TMEM168 Transmembrane protein 168 in Bos taurus

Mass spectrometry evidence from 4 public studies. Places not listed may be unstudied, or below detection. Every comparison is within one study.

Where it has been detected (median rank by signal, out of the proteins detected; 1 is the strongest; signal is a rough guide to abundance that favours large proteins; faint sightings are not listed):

* 8-12 cell embryo  no. 930 of 1600 (1 study)
* embryo  no. 1200 of 1700 (1 study)
* myoblasts  no. 2500 of 4800 (1 study)
* granulosa cells  no. 2800 of 4100 (1 study)